# Protein transport protein SEC61 (SEC61) in Saccharomyces cerevisiae

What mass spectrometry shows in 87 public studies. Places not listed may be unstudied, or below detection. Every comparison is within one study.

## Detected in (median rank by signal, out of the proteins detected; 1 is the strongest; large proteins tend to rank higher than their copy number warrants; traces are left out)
* cultured cells | #710 of 3100 (74 studies, middle half 500 to 970)
* meiotic cells | #660 of 2600 (1 study)
* colonies | #1300 of 2500 (1 study)

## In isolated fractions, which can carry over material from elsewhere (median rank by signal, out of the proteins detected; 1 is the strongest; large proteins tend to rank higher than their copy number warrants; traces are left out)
* cultured cells, ER membranes, Elo3 immunoisolation | #71 of 2100 (1 study)
* cultured cells, ER membranes, Rtn1 immunoisolation | #73 of 1600 (1 study)
* cultured cells, vacuolar membrane | #99 of 2600 (1 study)
* cultured cells, 6,000 g pellet | #320 of 4000 (1 study)
* cultured cells, carbonate-washed membranes | #280 of 2900 (1 study)
* cultured cells, pellet fraction (high molecular weight complexes) | #160 of 830 (1 study)
* cultured cells, mitochondria | #380 of 2900 (4 studies, 250 to 710)
* cultured cells, 12,000 g pellet | #450 of 3600 (1 study)
* cultured cells, insoluble fraction | #440 of 3000 (2 studies, 380 to 490)
* cultured cells, 3,000 g pellet | #500 of 3900 (1 study)
* cultured cells, 1,000 g pellet | #520 of 3900 (1 study)
* cultured cells, vacuoles | #390 of 2000 (1 study)
* cultured cells, soluble fraction | #360 of 1500 (2 studies, 270 to 440)
* cultured cells, nucleus | #630 of 3300 (1 study)
* cultured cells, crude membranes | #730 of 3500 (1 study)
* cultured cells, 24,000 g pellet | #1000 of 3400 (1 study)

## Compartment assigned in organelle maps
* endoplasmic reticulum | yeast cells

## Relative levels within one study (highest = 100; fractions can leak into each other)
* fractions of cultured cells: ER membranes, Rtn1 immunoisolation 100, carbonate-washed membranes 17, crude membranes 7, whole 3
* fractions of cultured cells: 6,000 g pellet 100, 3,000 g pellet 71, 1,000 g pellet 62, 12,000 g pellet 52, down to 78,000 g pellet 1

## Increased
* 12 °C vs 30 °C, in Saccharomyces cerevisiae bioethanol strain Ethanol Red grown in anaerobic glucose-limited chemostats: 5.3× (n=3)
* atg13 pho81 double deletion vs wild type, both under nitrogen starvation, in Saccharomyces cerevisiae W303-derived yeast cells: 1.6× (n=3)

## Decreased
* Zeocin vs untreated, in wild-type cells, in chromatin fraction of alpha-factor G1-arrested Saccharomyces cerevisiae cells: 1.4× (n=3)
* desiccated and rehydrated soluble fraction vs total lysate, in clarified lysate of Saccharomyces cerevisiae BY4742 cells from log-phase culture: 12× (n=3)

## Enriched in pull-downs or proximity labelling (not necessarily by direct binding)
* His-Hsc82 pull-down vs untagged strain pull-down, in cobalt-affinity pull-downs from UV-irradiated Saccharomyces cerevisiae W303 cells: 3.6× (n=3)
* His-Hsp90-Bpa pull-down vs untagged strain pull-down, in cobalt-affinity pull-downs from UV-irradiated Saccharomyces cerevisiae W303 cells: 2.6× (n=3)

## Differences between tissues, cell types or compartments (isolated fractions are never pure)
* pellet vs supernatant fraction, unstressed, in high-speed sedimentation fractions of cross-linked lysate of Saccharomyces cerevisiae cells expressing Myc-tagged Tpk3: 3.4× higher (n=3)
* Elo3-isolated ER membranes vs whole cell lysate, in Saccharomyces cerevisiae cells expressing Elo3 bait grown in SCD complete medium: 26× higher (n=3)
* Rtn1-isolated ER membranes vs whole cell lysate, in Saccharomyces cerevisiae cells expressing Rtn1 bait grown in SCD complete medium: 20× higher (n=3)